## Schizosaccharomyces pombe fib1 (rRNA 2'-O-methyltransferase fibrillarin)

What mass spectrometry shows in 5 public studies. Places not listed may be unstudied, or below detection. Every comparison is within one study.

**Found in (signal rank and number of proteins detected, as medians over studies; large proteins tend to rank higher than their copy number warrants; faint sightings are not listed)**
- cultured cells: no. 320 of 2400 (3 studies, 270 to 880)

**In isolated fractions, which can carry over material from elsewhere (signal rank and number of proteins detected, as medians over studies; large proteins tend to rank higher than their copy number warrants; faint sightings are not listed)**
- cultured cells, culture medium: no. 340 of 2800 (1 study)

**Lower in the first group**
- phosphate-free medium for 4 h vs before starvation [Schizosaccharomyces pombe whole-cell lysates]: 1.4×
- phosphate-free medium for 8 h vs before starvation [Schizosaccharomyces pombe whole-cell lysates]: 1.7×
- phosphate-free medium for 12 h vs before starvation [Schizosaccharomyces pombe whole-cell lysates]: 1.7×
- phosphate-free medium for 24 h vs before starvation [Schizosaccharomyces pombe whole-cell lysates]: 1.5×